Title: Mouse C2 myotube proteins captured by human filamin C domains 18–21 versus domains 1–3

Filamin C (FLNc) is an actin-crosslinking protein of striated muscle built from an actin-binding domain and a rod of immunoglobulin-like repeats. Repeats 18–21 include the mechanosensitive domain 20, whose S2233 (S2234 in mouse) is phosphorylated by AKT and serves as a signalling hub. Recombinant His-tagged human FLNc domains 18–21 or domains 1–3 (the control) were bound to nickel beads and incubated with lysate of differentiated mouse C2 myotubes, and the bound proteins were identified by label-free mass spectrometry.

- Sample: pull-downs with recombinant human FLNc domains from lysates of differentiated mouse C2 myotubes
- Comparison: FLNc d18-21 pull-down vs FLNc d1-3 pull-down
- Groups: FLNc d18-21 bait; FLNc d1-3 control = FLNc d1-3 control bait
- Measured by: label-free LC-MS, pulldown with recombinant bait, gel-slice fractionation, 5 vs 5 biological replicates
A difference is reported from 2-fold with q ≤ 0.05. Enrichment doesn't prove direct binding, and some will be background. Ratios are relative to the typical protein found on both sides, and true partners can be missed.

Of 316 proteins tested, 65 were enriched.

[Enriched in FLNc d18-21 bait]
gene name	protein name	fold change	consistent replicates
Dclk1	Serine/threonine-protein kinase DCLK1	3300×	5/5
Filip1l	Filamin A-interacting protein 1-like	400×	5/5
Pard3	Partitioning defective 3 homolog	150×	5/5
Mybph	Myosin-binding protein H	130×	5/5
Luzp1	Leucine zipper protein 1	120×	5/5
Phldb2	Pleckstrin homology-like domain family B member 2	54×	5/5
Synpo2l	Synaptopodin 2-like	49×	5/5
Smtn	Smoothelin	39×	5/5
Larp4	La-related protein 4	26×	5/5
Tln1	Talin-1	20×	5/5
Nrap	Nebulin-related-anchoring protein	18×	5/5
Obscn	Obscurin	18×	5/5
Rps20	Small ribosomal subunit protein uS10	14×	3/3
Ccdc141	Coiled-coil domain-containing protein 141	12×	5/5
Actr2	Actin-related protein 2	11×	3/3
Serpinh1	Serpin H1	10×	4/4
Bag3	BAG family molecular chaperone regulator 3	9.9×	5/5
Eno1	Alpha-enolase	9.3×	3/3
Capza1	F-actin-capping protein subunit alpha-1	8.5×	4/4
Septin9	Septin-9	8.4×	5/5
Capza2	F-actin-capping protein subunit alpha-2	8.2×	5/5
Tpm2	Tropomyosin beta chain	7×	5/5
Tufm	Elongation factor Tu, mitochondrial	6.8×	5/5
Lmna	Prelamin-A/C	6.7×	5/5
Slc25a5	ADP/ATP translocase 2	6.7×	5/5
Rps11	Small ribosomal subunit protein uS17	6×	5/5
Neb	Nebulin	6×	5/5
Cnn3	Calponin-3	5.9×	5/5
Rps28	Small ribosomal subunit protein eS28	5.8×	5/5
1110002E22Rik	Uncharacterized protein C4orf54 homolog	5.6×	4/4
Atp2a1	Sarcoplasmic/endoplasmic reticulum calcium ATPase 1	5.6×	5/5
Ran/Rasl2-9	GTP-binding nuclear protein Ran	5.6×	5/5
Tmod3	Tropomodulin-3	5×	5/5
Flnb	Filamin-B	5×	4/4
Cfl1	Cofilin-1	4.7×	3/3
Rpl23	Large ribosomal subunit protein uL14	4.5×	4/4
Rps13	Small ribosomal subunit protein uS15	4.4×	5/5
Grpel1	GrpE protein homolog 1, mitochondrial	4.3×	5/5
Slc25a4	ADP/ATP translocase 1	4.3×	5/5
Ywhaz	14-3-3 protein zeta/delta	4.2×	4/4
Ythdf3	YTH domain-containing family protein 3	4.1×	3/3
Eef1a1	Elongation factor 1-alpha 1	4×	5/5
Vcl	Vinculin	4×	5/5
Rpl9	Large ribosomal subunit protein uL6	3.7×	4/4
Dnajb6	DnaJ homolog subfamily B member 6	3.5×	3/3
Gapdh	Glyceraldehyde-3-phosphate dehydrogenase	3.4×	5/5
Rps4x	Small ribosomal subunit protein eS4	2.5×	5/5
Hsp90ab1	Heat shock protein HSP 90-beta	2.4×	5/5
Arhgef2	Rho guanine nucleotide exchange factor 2	2.2×	5/5
Hspa9	Stress-70 protein, mitochondrial	2.2×	5/5

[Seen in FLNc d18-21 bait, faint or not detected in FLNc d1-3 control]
gene	description	replicates detected
Peak1	Inactive tyrosine-protein kinase PEAK1	5/5
Strn3	Striatin-3	5/5
Tab2	TGF-beta-activated kinase 1 and MAP3K7-binding protein 2	5/5
Slc25a20	Mitochondrial carnitine/acylcarnitine carrier protein	5/5
Jmjd1c	Probable JmjC domain-containing histone demethylation protein 2C	5/5
Prob1	Proline rich basic protein 1	5/5
Strn4	Striatin-4	4/5
Map3k7	Mitogen-activated protein kinase kinase kinase 7	5/5
Ptpn21	Tyrosine-protein phosphatase non-receptor type 21	5/5
Itprid2	Protein ITPRID2	5/5
Sec16a	Protein transport protein Sec16A	5/5
Pkp4	Plakophilin-4	4/5
Hspb8	Heat shock protein beta-8	5/5
Mob4	MOB-like protein phocein	5/5
Ppp1cb	Serine/threonine-protein phosphatase PP1-beta catalytic subunit	4/5

Proteins enriched on domains 18–21 include established filamin partners such as Filip1l, Bag3 and its co-chaperone Hspb8, Synpo2l, Nrap, obscurin and talin-1, together with signalling proteins such as the TAK1 complex (Map3k7, Tab2) and the striatins Strn3 and Strn4. Binding was tested in lysate, so enriched proteins need not bind FLNc directly. Ribosomal and mitochondrial proteins such as Rps20, Tufm and Slc25a5 are frequent nonspecific binders in bead pull-downs.